Proteome of DMAC1 knockout versus wild-type human HEK293T cells (1 to 275 of 550)

DMAC1 is an assembly factor needed to build the distal part of the membrane arm of mitochondrial complex I, the module that contains ND4 and ND5. HEK293T cells lacking DMAC1 were made with CRISPR-Cas9 and compared with the parental line. The cells were grown in high-glucose medium with uridine, so they survive without a working respiratory chain.

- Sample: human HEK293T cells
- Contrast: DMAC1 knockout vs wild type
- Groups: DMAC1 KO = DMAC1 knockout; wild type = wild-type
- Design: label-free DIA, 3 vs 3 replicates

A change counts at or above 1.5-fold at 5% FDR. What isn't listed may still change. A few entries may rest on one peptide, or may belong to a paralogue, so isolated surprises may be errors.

Of 6125 proteins tested, 206 were higher and 344 lower in “DMAC1 KO” than in “wild type”.

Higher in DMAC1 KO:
- ANXA1 – Annexin A1	7.5-fold
- PCK2 – Phosphoenolpyruvate carboxykinase [GTP], mitochondrial	7.5-fold
- JUN – Transcription factor Jun	4.2-fold
- SH3BP4 – SH3 domain-binding protein 4	3.6-fold
- HSD17B12 – Very-long-chain 3-oxoacyl-CoA reductase	3.5-fold
- TIGD1 – Tigger transposable element-derived protein 1	3.2-fold
- CTH – Cystathionine gamma-lyase	3.1-fold
- ALDH1L2 – Mitochondrial 10-formyltetrahydrofolate dehydrogenase	3.1-fold
- SELENOH – Selenoprotein H	2.9-fold
- CDC42EP1 – Cdc42 effector protein 1	2.9-fold
- RHOB – Rho-related GTP-binding protein RhoB	2.8-fold
- EMP3 – Epithelial membrane protein 3	2.8-fold
- ASMTL – Probable bifunctional dTTP/UTP pyrophosphatase/methyltransferase protein	2.7-fold
- S100A11 – Protein S100-A11	2.6-fold
- SDSL – Serine dehydratase-like	2.6-fold
- API5 – Apoptosis inhibitor 5	2.6-fold
- ALKBH3 – Alpha-ketoglutarate-dependent dioxygenase alkB homolog 3	2.6-fold
- LGALS1 – Galectin-1	2.5-fold
- TMEM177 – Transmembrane protein 177	2.5-fold
- ABCA3 – Phospholipid-transporting ATPase ABCA3	2.4-fold
- PSPH – Phosphoserine phosphatase	2.3-fold
- PPP1R14C – Protein phosphatase 1 regulatory subunit 14C	2.3-fold
- ARG2 – Arginase-2, mitochondrial	2.3-fold
- JMY – Junction-mediating and -regulatory protein	2.3-fold
- CASP10 – Caspase-10	2.3-fold
- PYCR1 – Pyrroline-5-carboxylate reductase 1, mitochondrial	2.3-fold
- TSPO – Translocator protein	2.3-fold
- GPX1 – Glutathione peroxidase 1	2.2-fold
- TMBIM6 – Bax inhibitor 1	2.2-fold
- TOR2A – Torsin-2A	2.2-fold
- EEF1A2 – Elongation factor 1-alpha 2	2.1-fold
- TLCD1 – TLC domain-containing protein 1	2.1-fold
- MOXD1 – DBH-like monooxygenase protein 1	2.1-fold
- OPTN – Optineurin	2.1-fold
- ITGA5 – Integrin alpha-5	2.1-fold
- CISD1 – CDGSH iron-sulfur domain-containing protein 1	2.1-fold
- RUSF1 – RUS family member 1	2.1-fold
- CA2 – Carbonic anhydrase 2	2.1-fold
- LMNA – Prelamin-A/C	2.1-fold
- CRABP2 – Cellular retinoic acid-binding protein 2	2.1-fold
- ABAT – 4-aminobutyrate aminotransferase, mitochondrial	2.1-fold
- MYEF2 – Myelin expression factor 2	2-fold
- SLC1A4 – Neutral amino acid transporter A	2-fold
- SUN2 – SUN domain-containing protein 2	2-fold
- LARP6 – La-related protein 6	2-fold
- EML2 – Echinoderm microtubule-associated protein-like 2	2-fold
- ANXA4 – Annexin A4	2-fold
- SMTN – Smoothelin	2-fold
- ASAH1 – Acid ceramidase	2-fold
- SHMT2 – Serine hydroxymethyltransferase, mitochondrial	1.9-fold
- LMAN1 – Protein ERGIC-53	1.9-fold
- SLC7A5 – Large neutral amino acids transporter small subunit 1	1.9-fold
- ACSF2 – Medium-chain acyl-CoA ligase ACSF2, mitochondrial	1.9-fold
- PSAT1 – Phosphoserine aminotransferase	1.9-fold
- S100A10 – Protein S100-A10	1.9-fold
- NACAD – NAC-alpha domain-containing protein 1	1.9-fold
- SLC37A3 – Sugar phosphate exchanger 3	1.9-fold
- ARSA – Arylsulfatase A	1.9-fold
- HMGCL – Hydroxymethylglutaryl-CoA lyase, mitochondrial	1.9-fold
- GLT8D1 – Glycosyltransferase 8 domain-containing protein 1	1.9-fold
- GSN – Gelsolin	1.9-fold
- ACADVL – Very long-chain specific acyl-CoA dehydrogenase, mitochondrial	1.9-fold
- FNBP1L – Formin-binding protein 1-like	1.9-fold
- UCHL1 – Ubiquitin carboxyl-terminal hydrolase isozyme L1	1.9-fold
- SLC3A2 – Amino acid transporter heavy chain SLC3A2	1.8-fold
- PNKP – Bifunctional polynucleotide phosphatase/kinase	1.8-fold
- GRPEL2 – GrpE protein homolog 2, mitochondrial	1.8-fold
- GPSM1 – G-protein-signaling modulator 1	1.8-fold
- CRIP2 – Cysteine-rich protein 2	1.8-fold
- ARHGAP1 – Rho GTPase-activating protein 1	1.8-fold
- ACOX1 – Peroxisomal acyl-coenzyme A oxidase 1	1.8-fold
- ABHD14B – Putative protein-lysine deacylase ABHD14B	1.8-fold
- NEFM – Neurofilament medium polypeptide	1.8-fold
- PFKP – ATP-dependent 6-phosphofructokinase, platelet type	1.8-fold
- ACOX3 – Peroxisomal acyl-coenzyme A oxidase 3	1.8-fold
- CA8 – Carbonic anhydrase-related protein	1.8-fold
- ACP2 – Lysosomal acid phosphatase	1.8-fold
- TMEM63A – Mechanosensitive cation channel TMEM63A	1.8-fold
- CMTM3 – CKLF-like MARVEL transmembrane domain-containing protein 3	1.8-fold
- SEC24D – Protein transport protein Sec24D	1.8-fold
- KHDRBS3 – KH domain-containing, RNA-binding, signal transduction-associated protein 3	1.8-fold
- IVNS1ABP – Influenza virus NS1A-binding protein	1.8-fold
- NDRG1 – Protein NDRG1	1.8-fold
- MACROD1 – ADP-ribose glycohydrolase MACROD1	1.8-fold
- H1-0 – Histone H1.0	1.8-fold
- PLA2G4A – Cytosolic phospholipase A2	1.7-fold
- PTGFRN – Prostaglandin F2 receptor negative regulator	1.7-fold
- YARS1 – Tyrosine--tRNA ligase, cytoplasmic	1.7-fold
- AK3 – GTP:AMP phosphotransferase AK3, mitochondrial	1.7-fold
- PANX1 – Pannexin-1	1.7-fold
- USP25 – Ubiquitin carboxyl-terminal hydrolase 25	1.7-fold
- PDIA5 – Protein disulfide-isomerase A5	1.7-fold
- HSPB1 – Heat shock protein beta-1	1.7-fold

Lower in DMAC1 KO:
- FEM1B – Protein fem-1 homolog B	10-fold
- NDFIP1 – NEDD4 family-interacting protein 1	7.4-fold
- SCD – Stearoyl-CoA desaturase	5.2-fold
- MRFAP1 – MORF4 family-associated protein 1	5.2-fold
- ZNHIT6 – Box C/D snoRNA protein 1	4.9-fold
- FADS1 – Acyl-CoA (8-3)-desaturase	4.8-fold
- NDUFA2 – NADH dehydrogenase [ubiquinone] 1 alpha subcomplex subunit 2	4.4-fold
- NDUFS1 – NADH-ubiquinone oxidoreductase 75 kDa subunit, mitochondrial	4.2-fold
- SETX – Probable helicase senataxin	3.8-fold
- HMGCS1 – Hydroxymethylglutaryl-CoA synthase, cytoplasmic	3.8-fold
- NDUFB3 – NADH dehydrogenase [ubiquinone] 1 beta subcomplex subunit 3	3.7-fold
- PANK3 – Pantothenate kinase 3	3.7-fold
- NDUFA12 – NADH dehydrogenase [ubiquinone] 1 alpha subcomplex subunit 12	3.7-fold
- NDUFV1 – NADH dehydrogenase [ubiquinone] flavoprotein 1, mitochondrial	3.4-fold
- RBM3 – RNA-binding protein 3	3.4-fold
- GPAM – Glycerol-3-phosphate acyltransferase 1, mitochondrial	3.4-fold
- RIOK3 – Serine/threonine-protein kinase RIO3	3.1-fold
- FAR1 – Fatty acyl-CoA reductase 1	3.1-fold
- UBL5 – Ubiquitin-like protein 5	3-fold
- CAPRIN1 – Caprin-1	3-fold
- LIMD2 – LIM domain-containing protein 2	2.9-fold
- NDUFV2 – NADH dehydrogenase [ubiquinone] flavoprotein 2, mitochondrial	2.9-fold
- SIK2 – Serine/threonine-protein kinase SIK2	2.8-fold
- NDUFA9 – NADH dehydrogenase [ubiquinone] 1 alpha subcomplex subunit 9, mitochondrial	2.8-fold
- USP33 – Ubiquitin carboxyl-terminal hydrolase 33	2.7-fold
- HLA-C – HLA class I histocompatibility antigen, C alpha chain	2.7-fold
- MORF4L1 – Mortality factor 4-like protein 1	2.6-fold
- CDC20 – Cell division cycle protein 20 homolog	2.6-fold
- ARMC5 – Armadillo repeat-containing protein 5	2.6-fold
- NFU1 – NFU1 iron-sulfur cluster scaffold homolog, mitochondrial	2.6-fold
- OFD1 – Centriole and centriolar satellite protein OFD1	2.6-fold
- MTR – Methionine synthase	2.6-fold
- CDK5RAP1 – Mitochondrial tRNA methylthiotransferase CDK5RAP1	2.6-fold
- RALGAPA2 – Ral GTPase-activating protein subunit alpha-2	2.5-fold
- RIOK2 – Serine/threonine-protein kinase RIO2	2.5-fold
- RRM1 – Ribonucleoside-diphosphate reductase large subunit	2.5-fold
- RPP25L – Ribonuclease P protein subunit p25-like protein	2.5-fold
- NDUFB4 – NADH dehydrogenase [ubiquinone] 1 beta subcomplex subunit 4	2.5-fold
- TSPYL1 – Testis-specific Y-encoded-like protein 1	2.5-fold
- ASB3 – Ankyrin repeat and SOCS box protein 3	2.5-fold
- KLHL11 – Kelch-like protein 11	2.5-fold
- CHURC1 – Protein Churchill	2.5-fold
- USP1 – Ubiquitin carboxyl-terminal hydrolase 1	2.4-fold
- FANCA – Fanconi anemia group A protein	2.4-fold
- EIF1 – Eukaryotic translation initiation factor 1	2.4-fold
- TCAF1 – TRPM8 channel-associated factor 1	2.3-fold
- PIAS4 – E3 SUMO-protein ligase PIAS4	2.3-fold
- TSR3 – 18S rRNA aminocarboxypropyltransferase	2.3-fold
- MGARP – Protein MGARP	2.3-fold
- KLHL13 – Kelch-like protein 13	2.2-fold
- GNL3L – Guanine nucleotide-binding protein-like 3-like protein	2.2-fold
- GTPBP6 – Putative GTP-binding protein 6	2.2-fold
- ACVR2B – Activin receptor type-2B	2.2-fold
- EDRF1 – Erythroid differentiation-related factor 1	2.2-fold
- TSPAN3 – Tetraspanin-3	2.2-fold
- PYGO2 – Pygopus homolog 2	2.2-fold
- ANAPC15 – Anaphase-promoting complex subunit 15	2.2-fold
- UBR3 – E3 ubiquitin-protein ligase UBR3	2.2-fold
- CMTR2 – Cap-specific mRNA (nucleoside-2'-O-)-methyltransferase 2	2.1-fold
- TM2D1 – TM2 domain-containing protein 1	2.1-fold
- CSDE1 – Cold shock domain-containing protein E1	2.1-fold
- TSPAN6 – Tetraspanin-6	2.1-fold
- CDC123 – Translation initiation factor eIF2 assembly protein	2.1-fold
- TSEN34 – tRNA-splicing endonuclease subunit Sen34	2.1-fold
- ROBO1 – Roundabout homolog 1	2.1-fold
- SNX17 – Sorting nexin-17	2.1-fold
- IDI1 – Isopentenyl-diphosphate Delta-isomerase 1	2.1-fold
- DHX32 – Putative pre-mRNA-splicing factor ATP-dependent RNA helicase DHX32	2-fold
- NDUFA6 – NADH dehydrogenase [ubiquinone] 1 alpha subcomplex subunit 6	2-fold
- FGFR2 – Fibroblast growth factor receptor 2	2-fold
- UBE2C – Ubiquitin-conjugating enzyme E2 C	2-fold
- XPA – DNA repair protein complementing XP-A cells	2-fold
- POLR2I – DNA-directed RNA polymerase II subunit RPB9	2-fold
- DHFR – Dihydrofolate reductase	2-fold
- COX7A2L – Cytochrome c oxidase subunit 7A2-like, mitochondrial	2-fold
- PFDN6 – Prefoldin subunit 6	1.9-fold
- TELO2 – Telomere length regulation protein TEL2 homolog	1.9-fold
- CYP51A1 – Lanosterol 14-alpha demethylase	1.9-fold
- FDFT1 – Squalene synthase	1.9-fold
- ACTR8 – Actin-related protein 8	1.9-fold
- CEP78 – Centrosomal protein of 78 kDa	1.9-fold
- SLC38A2 – Sodium-coupled neutral amino acid symporter 2	1.9-fold
- ABCF1 – ATP-binding cassette sub-family F member 1	1.9-fold
- METTL15 – 12S rRNA N(4)-cytidine methyltransferase METTL15	1.9-fold
- SLC4A2 – Anion exchange protein 2	1.9-fold
- RAB39A – Ras-related protein Rab-39A	1.9-fold
- EMC9 – ER membrane protein complex subunit 9	1.9-fold
- MAGED1 – Melanoma-associated antigen D1	1.9-fold
- FAM171A2 – Protein FAM171A2	1.9-fold
- PSMF1 – Proteasome inhibitor PI31 subunit	1.9-fold
- RIOK1 – Serine/threonine-protein kinase RIO1	1.9-fold
- HELLS – Lymphoid-specific helicase	1.9-fold
- CSPP1 – Centrosome and spindle pole-associated protein 1	1.9-fold

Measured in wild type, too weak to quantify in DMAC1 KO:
- NDUFB8 – NADH dehydrogenase [ubiquinone] 1 beta subcomplex subunit 8, mitochondrial	3/3 replicates
- NDUFB9 – NADH dehydrogenase [ubiquinone] 1 beta subcomplex subunit 9	3/3 replicates
- NDUFA11 – NADH dehydrogenase [ubiquinone] 1 alpha subcomplex subunit 11	3/3 replicates
- TIMM17A – Mitochondrial import inner membrane translocase subunit Tim17-A	3/3 replicates
- SYF2 – Pre-mRNA-splicing factor SYF2	3/3 replicates
- CD320 – CD320 antigen	3/3 replicates
- VHL – von Hippel-Lindau disease tumor suppressor	3/3 replicates
- MT-ND5 – NADH-ubiquinone oxidoreductase chain 5	3/3 replicates
- NDUFS4 – NADH dehydrogenase [ubiquinone] iron-sulfur protein 4, mitochondrial	3/3 replicates
- PHAF1 – Phagosome assembly factor 1	3/3 replicates
- SEC31A – Protein transport protein Sec31A	3/3 replicates
- SEC14L1 – SEC14-like protein 1	3/3 replicates
- BCL2L1 – Bcl-2-like protein 1	3/3 replicates
- UXS1 – UDP-glucuronic acid decarboxylase 1	3/3 replicates
- TTPAL – Alpha-tocopherol transfer protein-like	3/3 replicates
- KLHDC2 – Kelch domain-containing protein 2	3/3 replicates
- ADAM17 – Disintegrin and metalloproteinase domain-containing protein 17	3/3 replicates
- APEX2 – DNA-(apurinic or apyrimidinic site) endonuclease 2	3/3 replicates
- CDCA7 – Cell division cycle-associated protein 7	3/3 replicates
- NDFIP2 – NEDD4 family-interacting protein 2	3/3 replicates
- NDUFB7 – NADH dehydrogenase [ubiquinone] 1 beta subcomplex subunit 7	3/3 replicates
- SIVA1 – Apoptosis regulatory protein Siva	3/3 replicates
- TYW1B/TYW1 – S-adenosyl-L-methionine-dependent tRNA 4-demethylwyosine synthase TYW1B	3/3 replicates
- KPNA5 – Importin subunit alpha-6	3/3 replicates
- SQLE – Squalene monooxygenase	3/3 replicates
- ALKBH6 – Probable RNA/DNA demethylase ALKBH6	3/3 replicates
- MARCHF6 – E3 ubiquitin-protein ligase MARCHF6	3/3 replicates
- ACAD8 – Isobutyryl-CoA dehydrogenase, mitochondrial	3/3 replicates
- TDG – G/T mismatch-specific thymine DNA glycosylase	3/3 replicates
- ANKRD40 – Ankyrin repeat domain-containing protein 40	3/3 replicates
- PCLAF – PCNA-associated factor	3/3 replicates
- LRRC42 – Leucine-rich repeat-containing protein 42	3/3 replicates
- KCTD10 – BTB/POZ domain-containing adapter for CUL3-mediated RhoA degradation protein 3	3/3 replicates
- PUSL1 – tRNA pseudouridine synthase-like 1	3/3 replicates
- TXNDC15 – Thioredoxin domain-containing protein 15	3/3 replicates
- MID1IP1 – Mid1-interacting protein 1	3/3 replicates
- MCM9 – DNA helicase MCM9	3/3 replicates
- SPRTN – DNA-dependent metalloprotease SPRTN	3/3 replicates
- ASNSD1 – Asparagine synthetase domain-containing protein 1	3/3 replicates
- AMMECR1L – AMMECR1-like protein	3/3 replicates
- MEX3D – RNA-binding protein MEX3D	3/3 replicates
- NDUFAF5 – Arginine-hydroxylase NDUFAF5, mitochondrial	3/3 replicates
- TRIM41 – E3 ubiquitin-protein ligase TRIM41	3/3 replicates
- CLSPN – Claspin	3/3 replicates
- TCF3 – Transcription factor E2-alpha	3/3 replicates
- RGPD5 – RANBP2-like and GRIP domain-containing protein 5/6	3/3 replicates
- TCTN3 – Tectonic-3	3/3 replicates
- ZNF689 – Zinc finger protein 689	3/3 replicates
- CDC7 – Cell division cycle 7-related protein kinase	3/3 replicates
- TPGS1 – Tubulin polyglutamylase complex subunit 1	3/3 replicates
- CHST14 – Carbohydrate sulfotransferase 14	3/3 replicates
- FEZ2 – Fasciculation and elongation protein zeta-2	3/3 replicates
- BRF1 – Transcription factor IIIB 90 kDa subunit	3/3 replicates
- ATF6B – Cyclic AMP-dependent transcription factor ATF-6 beta	3/3 replicates
- METTL17 – Ribosome assembly protein METTL17, mitochondrial	3/3 replicates
- MTRF1L – Peptide chain release factor 1-like, mitochondrial	3/3 replicates
- CENPI – Centromere protein I	3/3 replicates
- RBIS – Ribosomal biogenesis factor	3/3 replicates
- NOPCHAP1 – NOP protein chaperone 1	3/3 replicates
- SRC – Proto-oncogene tyrosine-protein kinase Src	3/3 replicates
- RPUSD4 – Pseudouridylate synthase RPUSD4, mitochondrial	3/3 replicates
- SPATA20 – Spermatogenesis-associated protein 20	3/3 replicates
- ITM2B – Integral membrane protein 2B	3/3 replicates
- UBXN8 – UBX domain-containing protein 8	3/3 replicates
- FBXO11 – F-box only protein 11	3/3 replicates
- IREB2 – Iron-responsive element-binding protein 2	3/3 replicates
- CRIPT – Cysteine-rich PDZ-binding protein	3/3 replicates
- SNAPC3 – snRNA-activating protein complex subunit 3	3/3 replicates
- DPP8 – Dipeptidyl peptidase 8	3/3 replicates
- TPRG1L – Tumor protein p63-regulated gene 1-like protein	3/3 replicates
- POU3F2 – POU domain, class 3, transcription factor 2	3/3 replicates
- GOLGA1 – Golgin subfamily A member 1	3/3 replicates
- GSTM4 – Glutathione S-transferase Mu 4	3/3 replicates
- MIB1 – E3 ubiquitin-protein ligase MIB1	3/3 replicates
- DMAC1 – Distal membrane-arm assembly complex protein 1	3/3 replicates
- NOTCH1 – Neurogenic locus notch homolog protein 1	3/3 replicates
- E2F4 – Transcription factor E2F4	3/3 replicates
- BRCA1 – Breast cancer type 1 susceptibility protein	3/3 replicates
- CDT1 – DNA replication factor Cdt1	3/3 replicates
- MTRR – Methionine synthase reductase	3/3 replicates
- LRR1 – Leucine-rich repeat protein 1	3/3 replicates
- BCL2L12 – Bcl-2-like protein 12	3/3 replicates
- TMEM59 – Transmembrane protein 59	3/3 replicates
- SERAC1 – Protein SERAC1	3/3 replicates
- GAS1 – Growth arrest-specific protein 1	3/3 replicates
- MBD4 – Methyl-CpG-binding domain protein 4	3/3 replicates
- ZNF460 – Zinc finger protein 460	3/3 replicates
- ZBED1 – E3 SUMO-protein ligase ZBED1	3/3 replicates
- BBS4 – BBSome complex member BBS4	3/3 replicates

NDUFB8, NDUFB9, NDUFA11 and MT-ND5, all part of the distal membrane arm, were detected only in wild-type cells. Several other complex I subunits are also reduced. Among the increases are PCK2, PSPH, PYCR1, CTH, ALDH1L2 and SLC7A5, amino-acid and one-carbon enzymes typical of the ATF4-driven stress response to mitochondrial dysfunction; the knockout is a single clone, so some unrelated changes may be clonal.